# ANB1 (Eukaryotic translation initiation factor 5A) in Candida albicans [O94083]

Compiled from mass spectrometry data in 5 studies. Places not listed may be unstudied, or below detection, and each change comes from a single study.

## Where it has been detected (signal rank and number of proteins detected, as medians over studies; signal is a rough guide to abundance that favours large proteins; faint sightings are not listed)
* cultured cells | rank 110 of 3600 (3 studies, 95 to 150)
* bone marrow-derived macrophages (Mus musculus with Candida albicans) | rank 330 of 9300 (1 study)

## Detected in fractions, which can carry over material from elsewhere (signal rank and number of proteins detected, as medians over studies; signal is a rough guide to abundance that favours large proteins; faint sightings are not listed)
* cultured cells, mitochondria | rank 490 of 2000 (1 study)